# Canis lupus ANXA4, Annexin

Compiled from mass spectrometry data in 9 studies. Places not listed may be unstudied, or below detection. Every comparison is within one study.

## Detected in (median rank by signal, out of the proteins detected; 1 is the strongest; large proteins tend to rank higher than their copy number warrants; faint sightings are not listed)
mammary tumor — rank 120 of 2000 (1 study)
SI-6 cells (Canis lupus familiaris with Influenza A virus) — rank 100 of 1300 (1 study)
MDCK cells (Canis lupus familiaris with Influenza A virus) — rank 130 of 1300 (1 study)
cerebrospinal fluid — rank 300 of 1000 (1 study)
endothelial colony-forming cells — rank 1100 of 7200 (1 study)

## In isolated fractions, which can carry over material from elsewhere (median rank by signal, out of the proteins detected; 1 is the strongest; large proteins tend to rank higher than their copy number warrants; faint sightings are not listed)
ileum, mucus — rank 91 of 3100 (1 study)
jejunum, mucus — rank 150 of 3500 (1 study)
dog uterine stromal cells, extracellular vesicles — rank 130 of 2200 (1 study)
cecum, mucus — rank 150 of 2700 (1 study)
distal colon, mucus — rank 190 of 3600 (1 study)
duodenum, mucus — rank 210 of 3300 (1 study)
proximal colon, mucus — rank 210 of 3200 (1 study)
bone marrow mesenchymal stem cells, culture medium — rank 120 of 560 (1 study)
MDCK cells, extracellular vesicles — rank 140 of 570 (1 study)
cerebrospinal fluid, extracellular vesicles — rank 240 of 1300 (1 study)

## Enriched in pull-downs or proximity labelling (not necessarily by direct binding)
Pals1-APEX2-EGFP (0 min) vs NES-APEX2 control [streptavidin pull-downs of APEX2 proximity-labelled proteins from MDCK-II cells]: 6.5x (n=4)

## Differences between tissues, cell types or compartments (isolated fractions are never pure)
SEC fraction 3 vs SEC fraction 5 [pooled cerebrospinal fluid from dogs]: 130x higher (n=3)